Title: Aconitate hydratase (LOC100216599) in Zea mays

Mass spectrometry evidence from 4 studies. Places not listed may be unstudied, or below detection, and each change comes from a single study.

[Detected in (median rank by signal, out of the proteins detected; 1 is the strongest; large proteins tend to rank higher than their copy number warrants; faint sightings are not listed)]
• root	rank 75 of 1000 (3 studies, 51 to 120)
• leaf	rank 210 of 1400 (2 studies, 200 to 230)
• callus	rank 240 of 1400 (1 study)
• embryo	rank 640 of 1700 (1 study)

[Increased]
• callus induced from immature embryo (one month) vs immature embryo [callus induced in culture from immature zygotic embryos of maize Tuxpeño VS-535 vs immature zygotic embryos of maize Tuxpeño VS-535]: 3-fold (n=3)
• mature embryo vs immature embryo [mature zygotic embryos of maize Tuxpeño VS-535 vs immature zygotic embryos of maize Tuxpeño VS-535]: 2-fold (n=3)